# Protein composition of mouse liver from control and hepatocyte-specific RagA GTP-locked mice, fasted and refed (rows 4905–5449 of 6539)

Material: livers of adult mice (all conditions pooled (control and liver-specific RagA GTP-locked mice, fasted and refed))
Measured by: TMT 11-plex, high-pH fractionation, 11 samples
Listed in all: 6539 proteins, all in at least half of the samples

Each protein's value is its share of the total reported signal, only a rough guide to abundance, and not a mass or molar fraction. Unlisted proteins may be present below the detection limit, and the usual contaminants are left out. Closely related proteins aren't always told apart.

4905. Mocs2 [Q9Z223]; 21 ppm
4906. Plek [Q9JHK5]; 21 ppm
4907. Dcaf7 [P61963]; 21 ppm
4908. Gmfg [Q9ERL7]; 21 ppm
4909. Armc6 [Q8BNU0]; 21 ppm
4910. Cd9 [P40240]; 21 ppm
4911. Pabpn1 [Q8CCS6]; 21 ppm
4912. Pdlim7 [Q3TJD7]; 21 ppm
4913. Lsm8 [Q6ZWM4]; 21 ppm
4914. C1qtnf1 [Q9QXP7]; 21 ppm
4915. Nosip [Q9D6T0]; 21 ppm
4916. Cpeb2 [Q812E0]; 21 ppm
4917. Lyst [P97412]; 21 ppm
4918. Rdh9 [Q8K5C8]; 21 ppm
4919. Map3k2/Map3k3 [Q61083]; 21 ppm
4920. Stxbp6 [Q8R3T5]; 21 ppm
4921. Pithd1 [Q8BWR2]; 21 ppm
4922. Tmem186 [Q9CR76]; 21 ppm
4923. Irak4 [Q8R4K2]; 21 ppm
4924. Map3k7 [Q62073]; 21 ppm
4925. Gnpda2 [Q9CRC9]; 20 ppm
4926. Tmem131 [O70472]; 20 ppm
4927. Lrrc41 [Q8K1C9]; 20 ppm
4928. Rbm34 [Q8C5L7]; 20 ppm
4929. Stxbp5 [Q8K400]; 20 ppm
4930. Micos10 [Q7TNS2]; 20 ppm
4931. Pex11g [Q6P6M5]; 20 ppm
4932. Pof1b [Q8K4L4]; 20 ppm
4933. Adgrl2 [Q8JZZ7]; 20 ppm
4934. Tmem9 [Q9CR23]; 20 ppm
4935. 2210010C04Rik [Q9CPN9]; 20 ppm
4936. Card19 [Q9D1I2]; 20 ppm
4937. Tex10 [Q3URQ0]; 20 ppm
4938. Yipf4 [Q8C407]; 20 ppm
4939. Ogn [Q62000]; 20 ppm
4940. Rpusd4 [Q9CWX4]; 20 ppm
4941. Dhrs13 [Q5SS80]; 20 ppm
4942. Asah2 [Q9JHE3]; 20 ppm
4943. Tbc1d10a [P58802]; 20 ppm
4944. Igfbp7 [Q61581]; 20 ppm
4945. Ccdc167 [Q9D162]; 20 ppm
4946. Rpp25l [Q99JH1]; 20 ppm
4947. Thada [A8C756]; 20 ppm
4948. Ndufab1 [Q9CR21]; 20 ppm
4949. Rap2a [Q80ZJ1]; 20 ppm
4950. Irf2bp1 [Q8R3Y8]; 20 ppm
4951. Cyp2a22 [B2RXZ2]; 20 ppm
4952. Tsc22d2 [E9Q7M2]; 20 ppm
4953. Fnbp1 [Q80TY0]; 20 ppm
4954. Sbf2 [E9PXF8]; 20 ppm
4955. Tspan4 [Q9DCK3]; 20 ppm
4956. Smad5 [P97454]; 20 ppm
4957. Anapc1 [P53995]; 20 ppm
4958. Sh3bp2 [Q06649]; 20 ppm
4959. Mkrn2 [Q9ERV1]; 20 ppm
4960. Elp2 [Q91WG4]; 20 ppm
4961. Cc2d1b [Q8BRN9]; 20 ppm
4962. Mblac2 [Q8BL86]; 20 ppm
4963. Q9CRC3, UPF0235 protein C15orf40 homolog; 20 ppm
4964. Gramd2b [Q6PEM6]; 20 ppm
4965. Uhrf1bp1 [B2KF50]; 20 ppm
4966. Sh3d19 [Q91X43]; 20 ppm
4967. Prkd2 [Q8BZ03]; 20 ppm
4968. Zhx3 [Q8C0Q2]; 20 ppm
4969. Chchd4 [Q8VEA4]; 20 ppm
4970. Gucy1a2 [F8VQK3]; 20 ppm
4971. Crlf3 [Q9Z2L7]; 20 ppm
4972. Mul1 [Q8VCM5]; 20 ppm
4973. Pfdn6 [Q03958]; 20 ppm
4974. Fabp7 [P51880]; 20 ppm
4975. Impact [O55091]; 20 ppm
4976. Galc [P54818]; 20 ppm
4977. Ncbp2 [Q9CQ49]; 20 ppm
4978. Riok3 [Q9DBU3]; 20 ppm
4979. Lamtor2 [Q9JHS3]; 20 ppm
4980. Exosc3 [Q7TQK4]; 20 ppm
4981. Asb13 [Q8VBX0]; 20 ppm
4982. Tmem70 [Q921N7]; 20 ppm
4983. Pycard [Q9EPB4]; 20 ppm
4984. Git1 [Q68FF6]; 20 ppm
4985. C1qb [P14106]; 20 ppm
4986. Npr1 [P18293]; 20 ppm
4987. Rrp9 [Q91WM3]; 20 ppm
4988. Gng12 [Q9DAS9]; 20 ppm
4989. Mdn1 [J3QMC5]; 20 ppm
4990. Pold2 [O35654]; 20 ppm
4991. Ncf2 [O70145]; 20 ppm
4992. Pno1 [Q9CPS7]; 20 ppm
4993. Nop16 [Q9CPT5]; 20 ppm
4994. Map2k7 [Q8CE90]; 19 ppm
4995. Rab11fip1 [Q9D620]; 19 ppm
4996. Mrpl51 [Q9CPY1]; 19 ppm
4997. Dpf2 [Q61103]; 19 ppm
4998. Adap2 [Q8R2V5]; 19 ppm
4999. Pex12 [Q8VC48]; 19 ppm
5000. H2bc26/H2bu2 [Q8CGP0]; 19 ppm
5001. Nlrp6 [Q91WS2]; 19 ppm
5002. Diablo [Q9JIQ3]; 19 ppm
5003. Retreg2 [Q6NS82]; 19 ppm
5004. Mrpl50 [Q8VDT9]; 19 ppm
5005. Cdk2 [P97377]; 19 ppm
5006. Map2k5 [Q9WVS7]; 19 ppm
5007. Dvl1 [P51141]; 19 ppm
5008. Ndrg3 [Q9QYF9]; 19 ppm
5009. Pstpip2 [Q99M15]; 19 ppm
5010. Ninj1 [O70131]; 19 ppm
5011. Pgpep1 [Q9ESW8]; 19 ppm
5012. Jmjd6 [Q9ERI5]; 19 ppm
5013. Vps54 [Q5SPW0]; 19 ppm
5014. Trappc10 [Q3TLI0]; 19 ppm
5015. Dock7 [Q8R1A4]; 19 ppm
5016. Cpb1 [B2RS76]; 19 ppm
5017. Ppp2ca [P63330]; 19 ppm
5018. Igkv4-55 [P04945]; 19 ppm
5019. Smad3 [Q8BUN5]; 19 ppm
5020. Zmiz1/Zmiz2 [Q6P1E1]; 19 ppm
5021. Mcur1 [Q9CXD6]; 19 ppm
5022. Taf4a [A0A2I3BPN6]; 19 ppm
5023. Crppa [Q5RJG7]; 19 ppm
5024. Dnajb14 [Q149L6]; 19 ppm
5025. Nup43 [P59235]; 19 ppm
5026. Rmc1 [Q8VC42]; 19 ppm
5027. Myadm [O35682]; 19 ppm
5028. Exosc2 [Q8VBV3]; 19 ppm
5029. Ddx41 [Q91VN6]; 19 ppm
5030. Itfg2 [Q91WI7]; 19 ppm
5031. Magi1 [Q6RHR9]; 19 ppm
5032. Mcm4 [P49717]; 19 ppm
5033. Pan2 [Q8BGF7]; 19 ppm
5034. St3gal3 [P97325]; 19 ppm
5035. Arhgap21 [Q6DFV3]; 19 ppm
5036. Tmed1 [Q3V009]; 19 ppm
5037. Fam3a [Q9D8T0]; 19 ppm
5038. Smurf2 [A2A5Z6]; 19 ppm
5039. Dcaf6 [Q9DC22]; 19 ppm
5040. Nt5c3b [Q3UFY7]; 19 ppm
5041. Spcs1 [Q9D958]; 19 ppm
5042. Wdr53 [Q9DB94]; 19 ppm
5043. Chlsn [Q9CXL3]; 19 ppm
5044. Rarres2 [Q9DD06]; 19 ppm
5045. Nrf1 [Q9WU00]; 19 ppm
5046. Sfr1 [Q8BP27]; 19 ppm
5047. Rbfa [Q6P3B9]; 19 ppm
5048. Trir [Q9D735]; 19 ppm
5049. Iws1 [Q8C1D8]; 19 ppm
5050. Ercc3 [P49135]; 19 ppm
5051. Slc40a1 [Q9JHI9]; 19 ppm
5052. Fat1 [F2Z4A3]; 19 ppm
5053. Zfand2b [Q91X58]; 19 ppm
5054. Taok1 [Q5F2E8]; 19 ppm
5055. Pdzd11 [Q9CZG9]; 19 ppm
5056. Msmo1 [Q9CRA4]; 19 ppm
5057. Septin2 [P42208]; 19 ppm
5058. Cbl [P22682]; 19 ppm
5059. Timd4 [Q6U7R4]; 19 ppm
5060. Ltv1 [Q6NSQ7]; 19 ppm
5061. Arhgap26 [Q6ZQ82]; 19 ppm
5062. Slc25a32 [Q8BMG8]; 19 ppm
5063. Ctu2 [Q3U308]; 19 ppm
5064. Borcs6 [Q9D6W8]; 19 ppm
5065. Mrpl32 [Q9DCI9]; 19 ppm
5066. Gtf2h4 [O70422]; 19 ppm
5067. Phldb1 [Q6PDH0]; 19 ppm
5068. H2-DMb1 [P35737]; 19 ppm
5069. Cdk4 [P30285]; 19 ppm
5070. Rbm33 [Q9CXK9]; 19 ppm
5071. Hypk [Q9CR41]; 19 ppm
5072. Cyp2c67 [Q569X9]; 19 ppm
5073. Rbm12b2/Rbm12b1 [Q66JV4]; 19 ppm
5074. Slc29a1 [Q9JIM1]; 18 ppm
5075. Usp6nl [Q80XC3]; 18 ppm
5076. Ubqln2 [Q9QZM0]; 18 ppm
5077. Ppp1r11 [Q8K1L5]; 18 ppm
5078. Tnrc18 [Q80WC3]; 18 ppm
5079. Plcl2 [Q8K394]; 18 ppm
5080. Prmt9 [Q3U3W5]; 18 ppm
5081. Slc9a6 [A1L3P4]; 18 ppm
5082. Bad [Q61337]; 18 ppm
5083. Ppp1r14a [Q91VC7]; 18 ppm
5084. Oma1 [Q9D8H7]; 18 ppm
5085. Ammecr1l/Ammecr1 [Q8JZZ6]; 18 ppm
5086. Mnat1 [P51949]; 18 ppm
5087. Flt4 [P35917]; 18 ppm
5088. Ubl5 [Q9EPV8]; 18 ppm
5089. P18528, Ig heavy chain V region 6.96; 18 ppm
5090. Dusp23 [Q6NT99]; 18 ppm
5091. Actr5 [Q80US4]; 18 ppm
5092. Chmp7 [Q8R1T1]; 18 ppm
5093. Isy1 [Q69ZQ2]; 18 ppm
5094. Mtpn [P62774]; 18 ppm
5095. Hdac10 [Q6P3E7]; 18 ppm
5096. Nol11 [Q8BJW5]; 18 ppm
5097. Tcf20 [Q9EPQ8]; 18 ppm
5098. Tprkb [Q8QZZ7]; 18 ppm
5099. Ikbke [Q9R0T8]; 18 ppm
5100. Tmem59 [Q9QY73]; 18 ppm
5101. Mrpl18 [Q9CQL5]; 18 ppm
5102. Map4k4 [P97820]; 18 ppm
5103. Snrpd1 [P62315]; 18 ppm
5104. Lin7c [O88952]; 18 ppm
5105. Ssu72 [Q9CY97]; 18 ppm
5106. Atp5mj [P56379]; 18 ppm
5107. Pphln1 [Q8K2H1]; 18 ppm
5108. Tmem126b [Q9D1R1]; 18 ppm
5109. Rbpms [Q9WVB0]; 18 ppm
5110. Vti1a [O89116]; 18 ppm
5111. Pard6b [Q9JK83]; 18 ppm
5112. Ppp1r9b [Q6R891]; 18 ppm
5113. Kdm1a [Q6ZQ88]; 18 ppm
5114. Uvrag [Q8K245]; 18 ppm
5115. Sh3bp1 [P55194]; 18 ppm
5116. Mtfr1 [Q99MB2]; 18 ppm
5117. Sap30bp [Q02614]; 18 ppm
5118. Dynlt3 [P56387]; 18 ppm
5119. Cela1 [Q91X79]; 18 ppm
5120. Myct1 [Q8R411]; 18 ppm
5121. Slc25a30 [Q9CR58]; 18 ppm
5122. Eral1 [Q9CZU4]; 18 ppm
5123. Cdc27 [A2A6Q5]; 18 ppm
5124. Spout1 [Q3UHX9]; 18 ppm
5125. D3Ertd751e [Q8BGN2]; 18 ppm
5126. Bnip3l [Q9Z2F7]; 18 ppm
5127. Nkiras2 [Q9CR56]; 18 ppm
5128. Ncor2 [Q9WU42]; 18 ppm
5129. Taf1 [Q80UV9]; 18 ppm
5130. Lrrc8d [Q8BGR2]; 18 ppm
5131. Rpe [Q8VEE0]; 18 ppm
5132. Kctd12b [Q8C7J6]; 18 ppm
5133. Fbxo9 [Q8BK06]; 18 ppm
5134. Acyp2 [P56375]; 18 ppm
5135. Fbxw11 [Q5SRY7]; 18 ppm
5136. Nsmce3 [Q9CPR8]; 18 ppm
5137. Apoc3 [P33622]; 18 ppm
5138. Ddx52 [Q8K301]; 18 ppm
5139. Tdp2 [Q9JJX7]; 18 ppm
5140. Agap3 [Q8VHH5]; 18 ppm
5141. Fmc1 [Q9CR13]; 18 ppm
5142. Rbm5 [Q91YE7]; 18 ppm
5143. Jchain [P01592]; 18 ppm
5144. Lrrk1 [Q3UHC2]; 18 ppm
5145. Mtmr2 [Q9Z2D1]; 18 ppm
5146. Nrp2 [O35375]; 18 ppm
5147. Lrg1 [Q91XL1]; 18 ppm
5148. Lrch3 [Q8BVU0]; 18 ppm
5149. Cwc22 [Q8C5N3]; 18 ppm
5150. AI607873 [D3Z2E7]; 18 ppm
5151. Pigo [Q9JJI6]; 18 ppm
5152. Dnajc22 [Q8CHS2]; 18 ppm
5153. Gm561 [Q3V460]; 18 ppm
5154. Ear6 [Q923L7]; 18 ppm
5155. 2410004B18Rik [Q9CWU4]; 18 ppm
5156. Brd1 [G5E8P1]; 18 ppm
5157. Slc67a1 [Q78KK3]; 18 ppm
5158. Tsr1 [Q5SWD9]; 18 ppm
5159. Tmem87a [Q8BXN9]; 17 ppm
5160. Akap10 [O88845]; 17 ppm
5161. Polr2h [Q923G2]; 17 ppm
5162. Fgf1 [P61148]; 17 ppm
5163. Hddc3 [Q9D114]; 17 ppm
5164. Chchd2 [Q9D1L0]; 17 ppm
5165. S100a1 [P56565]; 17 ppm
5166. Bcl2l1 [Q64373]; 17 ppm
5167. Pan3 [Q640Q5]; 17 ppm
5168. Pip5k1a [P70182]; 17 ppm
5169. Cadm3 [Q99N28]; 17 ppm
5170. Trpc5/Trpc4 [Q9QX29]; 17 ppm
5171. Sema4b [Q62179]; 17 ppm
5172. Kctd21 [Q3URF8]; 17 ppm
5173. Tmem260 [Q8BMD6]; 17 ppm
5174. Ripk3 [Q9QZL0]; 17 ppm
5175. Atp2b3 [Q8C048]; 17 ppm
5176. Blzf1 [Q8R2X8]; 17 ppm
5177. Ppil4 [Q9CXG3]; 17 ppm
5178. Bud23 [Q9CY21]; 17 ppm
5179. Igkv6-32 [A0A140T8N9]; 17 ppm
5180. Tmem30b [Q8BHG3]; 17 ppm
5181. Sft2d3 [Q9CSV6]; 17 ppm
5182. Neu3 [Q9JMH7]; 17 ppm
5183. Slc17a3 [G3UWD9]; 17 ppm
5184. Stk38l [Q7TSE6]; 17 ppm
5185. Wtap [Q9ER69]; 17 ppm
5186. Mrtfb [P59759]; 17 ppm
5187. Phf20l1 [Q8CCJ9]; 17 ppm
5188. Nrbp1 [Q99J45]; 17 ppm
5189. Rnf185 [Q91YT2]; 17 ppm
5190. Gm5093 [E9PZB3]; 17 ppm
5191. Atp6v1f [Q9D1K2]; 17 ppm
5192. Pxdn [Q3UQ28]; 17 ppm
5193. Capn5 [O08688]; 17 ppm
5194. Stambp [Q9CQ26]; 17 ppm
5195. Alg3 [Q8K2A8]; 17 ppm
5196. Atrn [Q9WU60]; 17 ppm
5197. Ireb2 [Q811J3]; 17 ppm
5198. Aff4 [Q9ESC8]; 17 ppm
5199. Alyref2 [Q9JJW6]; 17 ppm
5200. Ppp1cc [P63087]; 17 ppm
5201. Rprd2 [Q6NXI6]; 17 ppm
5202. Tssc4 [Q9JHE7]; 17 ppm
5203. Igkv1-110 [A0A0B4J1I0]; 17 ppm
5204. Ttc27 [Q8CD92]; 17 ppm
5205. Lpl [P11152]; 17 ppm
5206. Ctrb1 [Q9CR35]; 17 ppm
5207. App [P12023]; 17 ppm
5208. Fbxl4 [Q8BH70]; 17 ppm
5209. Nab1 [Q61122]; 17 ppm
5210. Ckm [P07310]; 17 ppm
5211. H3c1 [P68433]; 17 ppm
5212. Slc30a10 [Q3UVU3]; 17 ppm
5213. Mrpl40 [Q9Z2Q5]; 17 ppm
5214. Dab2ip [Q3UHC7]; 17 ppm
5215. Igkv5-43 [A0A075B5M7]; 17 ppm
5216. Cdk12 [Q14AX6]; 17 ppm
5217. Brd3 [Q8K2F0]; 17 ppm
5218. Pde4c [Q3UEI1]; 17 ppm
5219. Ptp4a2 [O70274]; 17 ppm
5220. Bltp1 [A2AAE1]; 17 ppm
5221. Ntan1 [Q64311]; 17 ppm
5222. Mars2 [Q499X9]; 17 ppm
5223. Cpa1 [Q7TPZ8]; 17 ppm
5224. Cox14 [Q8BH51]; 17 ppm
5225. Yrdc [Q3U5F4]; 17 ppm
5226. Nrxn1 [Q9CS84]; 17 ppm
5227. Usp25 [P57080]; 17 ppm
5228. Ighv1-22 [A0A075B5U7]; 17 ppm
5229. Nubp1 [Q9R060]; 17 ppm
5230. Pak4 [Q8BTW9]; 17 ppm
5231. Dusp22 [Q99N11]; 17 ppm
5232. Nbeal1 [E9PYP2]; 17 ppm
5233. Vnn3 [Q9QZ25]; 17 ppm
5234. Psen2 [Q61144]; 17 ppm
5235. Mthfsd [D3Z0Q4]; 17 ppm
5236. Arsa [P50428]; 17 ppm
5237. Fbp2 [P70695]; 17 ppm
5238. Ddx19b [Q8R3C7]; 17 ppm
5239. Sh3tc1 [G3X9F6]; 17 ppm
5240. Cox19 [Q8K0C8]; 17 ppm
5241. Nf2 [P46662]; 17 ppm
5242. Mettl17 [Q3U2U7]; 17 ppm
5243. Fadd [Q61160]; 17 ppm
5244. Stk39 [Q9Z1W9]; 17 ppm
5245. Ptprg [Q05909]; 17 ppm
5246. Ranbp9 [P69566]; 17 ppm
5247. Rnf5 [O35445]; 17 ppm
5248. Ftsj3 [Q9DBE9]; 17 ppm
5249. Irf9 [Q61179]; 17 ppm
5250. Mast3/Mast1 [Q3U214]; 16 ppm
5251. Ciao2a [Q9DCL2]; 16 ppm
5252. Vsir [Q9D659]; 16 ppm
5253. Hk2 [O08528]; 16 ppm
5254. Snx33 [Q4VAA7]; 16 ppm
5255. Tmcc2 [Q80W04]; 16 ppm
5256. Usp34 [Q6ZQ93]; 16 ppm
5257. Znf655 [Q9CZP3]; 16 ppm
5258. Igkv3-5 [P01660]; 16 ppm
5259. Rcc1l [Q9CYF5]; 16 ppm
5260. Vipr1 [P97751]; 16 ppm
5261. Cyld [Q80TQ2]; 16 ppm
5262. Qtrt2 [B8ZXI1]; 16 ppm
5263. Nup62 [Q63850]; 16 ppm
5264. Kcmf1 [Q80UY2]; 16 ppm
5265. Q80X32, UPF0461 protein C5orf24 homolog; 16 ppm
5266. Itga8 [A2ARA8]; 16 ppm
5267. C1rb/C1ra [Q8CFG9]; 16 ppm
5268. Mcm6 [P97311]; 16 ppm
5269. Snapin [Q9Z266]; 16 ppm
5270. Ube2g2 [P60605]; 16 ppm
5271. Smug1 [Q6P5C5]; 16 ppm
5272. Ints4 [Q8CIM8]; 16 ppm
5273. Commd4 [Q9CQ02]; 16 ppm
5274. Med20 [Q9R0X0]; 16 ppm
5275. Commd8 [Q9CZG3]; 16 ppm
5276. 5031439G07Rik [Q3UE31]; 16 ppm
5277. Krr1 [Q8BGA5]; 16 ppm
5278. Tmem9b [Q9JJR8]; 16 ppm
5279. Ndfip1 [Q8R0W6]; 16 ppm
5280. Uaca [Q8CGB3]; 16 ppm
5281. Mphosph6 [Q9D1Q1]; 16 ppm
5282. Ash2l [Q91X20]; 16 ppm
5283. Eno3 [P21550]; 16 ppm
5284. Selenos [Q9BCZ4]; 16 ppm
5285. Ints2 [Q80UK8]; 16 ppm
5286. 2700097O09Rik [Q6PGK3]; 16 ppm
5287. Vamp5 [Q9Z2P8]; 16 ppm
5288. Naa11 [Q3UX61]; 16 ppm
5289. Zhx1 [P70121]; 16 ppm
5290. Hps1 [O08983]; 16 ppm
5291. Pja1 [O55176]; 16 ppm
5292. Kdm1b [Q8CIG3]; 16 ppm
5293. Sema4a [Q62178]; 16 ppm
5294. Golga1 [Q9CW79]; 16 ppm
5295. Apoc4 [Q61268]; 16 ppm
5296. Irf2bpl [Q8K3X4]; 16 ppm
5297. Foxo1/Foxo6/Foxo3 [Q9R1E0]; 16 ppm
5298. St3gal4 [Q91Y74]; 16 ppm
5299. Slc25a26 [Q5U680]; 16 ppm
5300. Txnip [Q8BG60]; 16 ppm
5301. Ttc9c [Q810A3]; 16 ppm
5302. Retreg3 [Q9CQV4]; 16 ppm
5303. Sik1 [Q60670]; 16 ppm
5304. R3hcc1 [Q8BSI6]; 16 ppm
5305. Arhgef6 [Q8K4I3]; 16 ppm
5306. Ogfod2 [Q9CQ04]; 16 ppm
5307. Ddhd1 [Q80YA3]; 16 ppm
5308. Unc119b [Q8C4B4]; 16 ppm
5309. Mbnl2 [Q8C181]; 16 ppm
5310. Smad4 [P97471]; 16 ppm
5311. Ppp4c [P97470]; 16 ppm
5312. Camp [P51437]; 16 ppm
5313. Camk2g [Q923T9]; 16 ppm
5314. Arl6ip5 [Q8R5J9]; 16 ppm
5315. Sfswap [Q3USH5]; 16 ppm
5316. Them6 [Q80ZW2]; 16 ppm
5317. Ano10 [Q8BH79]; 16 ppm
5318. 1700009N14Rik [Q14AA6]; 16 ppm
5319. Dctn5 [Q9QZB9]; 16 ppm
5320. Cd84 [Q18PI6]; 16 ppm
5321. Mfsd3 [Q5U419]; 16 ppm
5322. Aox4 [Q3TYQ9]; 16 ppm
5323. Wdr45b [Q9CR39]; 16 ppm
5324. Rps6kb1 [Q8BSK8]; 16 ppm
5325. Ahr [P30561]; 16 ppm
5326. D17h6s53e [Q9Z1R4]; 16 ppm
5327. Crip1 [P63254]; 16 ppm
5328. Mal2 [Q8BI08]; 16 ppm
5329. Lrsam1 [Q80ZI6]; 16 ppm
5330. Rnf113a2 [Q14B01]; 16 ppm
5331. Srpk2 [O54781]; 16 ppm
5332. Kmt2b [O08550]; 16 ppm
5333. Glrx2 [Q923X4]; 16 ppm
5334. Plxna2 [P70207]; 16 ppm
5335. Fv4 [P10404]; 15 ppm
5336. Mettl2 [Q8BMK1]; 15 ppm
5337. Frmd8 [Q3UFK8]; 15 ppm
5338. Ppp1r18 [Q8BQ30]; 15 ppm
5339. Ndel1 [Q9ERR1]; 15 ppm
5340. Slc35b2 [Q91ZN5]; 15 ppm
5341. Imp4 [Q8VHZ7]; 15 ppm
5342. Sgpp1 [Q9JI99]; 15 ppm
5343. Rnaseh2a [Q9CWY8]; 15 ppm
5344. Srpk1 [O70551]; 15 ppm
5345. Oaf [Q8QZR4]; 15 ppm
5346. Slc23a1 [Q9Z2J0]; 15 ppm
5347. Ago3 [Q8CJF9]; 15 ppm
5348. Clcn2 [Q9R0A1]; 15 ppm
5349. Arl5b/Arl5a/Arl5c [Q9D4P0]; 15 ppm
5350. Cxxc1 [Q9CWW7]; 15 ppm
5351. Trp53i11 [Q4QQM4]; 15 ppm
5352. Fnbp4 [Q6ZQ03]; 15 ppm
5353. Pam [P97467]; 15 ppm
5354. Strbp [Q91WM1]; 15 ppm
5355. Atg9a [Q68FE2]; 15 ppm
5356. Srcap [A0A087WNX7]; 15 ppm
5357. Cmc1 [Q9CPZ8]; 15 ppm
5358. Dcaf13 [Q6PAC3]; 15 ppm
5359. Kras [P32883]; 15 ppm
5360. Scaf8 [Q6DID3]; 15 ppm
5361. Limd1 [Q9QXD8]; 15 ppm
5362. Cela2a [P05208]; 15 ppm
5363. Cel [Q64285]; 15 ppm
5364. Cyp2j6 [O54750]; 15 ppm
5365. Mpv17 [P19258]; 15 ppm
5366. Fto [Q8BGW1]; 15 ppm
5367. 5830473C10Rik [F8VQ07]; 15 ppm
5368. Rab3d [P35276]; 15 ppm
5369. Mitd1 [Q8VDV8]; 15 ppm
5370. Gtf3c3 [Q3TMP1]; 15 ppm
5371. Esam [Q925F2]; 15 ppm
5372. Arhgap18 [Q8K0Q5]; 15 ppm
5373. Hltf [Q6PCN7]; 15 ppm
5374. Utp11 [Q9CZJ1]; 15 ppm
5375. Pop7 [Q9DCH2]; 15 ppm
5376. Slc3a1 [Q91WV7]; 15 ppm
5377. Gxylt1 [Q3UHH8]; 15 ppm
5378. Arhgap31 [A6X8Z5]; 15 ppm
5379. Utp4 [Q8R2N2]; 15 ppm
5380. Rrp1b [Q91YK2]; 15 ppm
5381. Eml1 [Q05BC3]; 15 ppm
5382. Meak7 [Q8K0P3]; 15 ppm
5383. Wfs1 [P56695]; 15 ppm
5384. Telo2 [Q9DC40]; 15 ppm
5385. Cyp2b13 [A6H6J2]; 15 ppm
5386. Tigar [Q8BZA9]; 15 ppm
5387. Dhrs9 [Q58NB6]; 15 ppm
5388. Fhl3 [Q9R059]; 15 ppm
5389. Jmy [Q9QXM1]; 15 ppm
5390. Arhgap32 [Q811P8]; 15 ppm
5391. Wdr7 [Q920I9]; 15 ppm
5392. Tmppe [D3Z286]; 15 ppm
5393. Znf652 [Q5DU09]; 15 ppm
5394. Yif1b [Q9CX30]; 15 ppm
5395. Cln5 [Q3UMW8]; 15 ppm
5396. Dimt1 [Q9D0D4]; 15 ppm
5397. Cttnbp2nl [Q99LJ0]; 15 ppm
5398. Syf2 [Q9D198]; 15 ppm
5399. Dctn6 [Q9WUB4]; 15 ppm
5400. Mrm2 [Q9CPY0]; 15 ppm
5401. Ndc1 [Q8VCB1]; 15 ppm
5402. Lamb1 [P02469]; 15 ppm
5403. Yipf5 [Q9EQQ2]; 15 ppm
5404. Pdpk1 [Q9Z2A0]; 15 ppm
5405. Taf9/Taf9b [Q8VI33]; 15 ppm
5406. Naa30 [Q8CES0]; 15 ppm
5407. Pomt1 [Q8R2R1]; 15 ppm
5408. Q5XFZ0, UPF0711 protein C18orf21 homolog; 15 ppm
5409. Gpatch1 [Q9DBM1]; 15 ppm
5410. Tmem238 [A9JSM3]; 15 ppm
5411. Cfap418 [Q3UJP5]; 15 ppm
5412. Cdyl [Q9WTK2]; 15 ppm
5413. Nom1 [Q3UFM5]; 15 ppm
5414. Adipoq [Q60994]; 15 ppm
5415. Fbll1 [Q80WS3]; 15 ppm
5416. Rpusd2 [Q149F1]; 15 ppm
5417. Smg5 [Q6ZPY2]; 15 ppm
5418. Bloc1s5 [Q8R015]; 15 ppm
5419. Prorsd1 [Q9D820]; 14 ppm
5420. Peak1 [Q69Z38]; 14 ppm
5421. Tfe3/Tfec/Mitf [Q64092]; 14 ppm
5422. Rnaseh2b [Q80ZV0]; 14 ppm
5423. Prkdc [P97313]; 14 ppm
5424. Stim2 [P83093]; 14 ppm
5425. Ppil3 [Q9D6L8]; 14 ppm
5426. Bscl2 [Q9Z2E9]; 14 ppm
5427. Tmx4 [Q8C0L0]; 14 ppm
5428. Ergic2 [Q9CR89]; 14 ppm
5429. Fam210b [Q9D8B6]; 14 ppm
5430. Mrps14 [Q9CR88]; 14 ppm
5431. Nek6 [Q9ES70]; 14 ppm
5432. Ppt2 [O35448]; 14 ppm
5433. Sidt2 [Q8CIF6]; 14 ppm
5434. Tmem41b [Q8K1A5]; 14 ppm
5435. Scyl3 [Q9DBQ7]; 14 ppm
5436. Snupn [Q80W37]; 14 ppm
5437. Sugp1 [Q8CH02]; 14 ppm
5438. Rrp36 [Q3UFY0]; 14 ppm
5439. Itfg1 [Q99KW9]; 14 ppm
5440. Tmed3 [Q78IS1]; 14 ppm
5441. Abtb2 [Q7TQI7]; 14 ppm
5442. Psmg3 [Q9CZH3]; 14 ppm
5443. Dennd2b [Q924W7]; 14 ppm
5444. Pde3a [Q9Z0X4]; 14 ppm
5445. Isca1 [Q9D924]; 14 ppm
5446. Cic [Q924A2]; 14 ppm
5447. Dnase1l3 [O55070]; 14 ppm
5448. Tmem120a [Q8C1E7]; 14 ppm
5449. Lcp2 [Q60787]; 14 ppm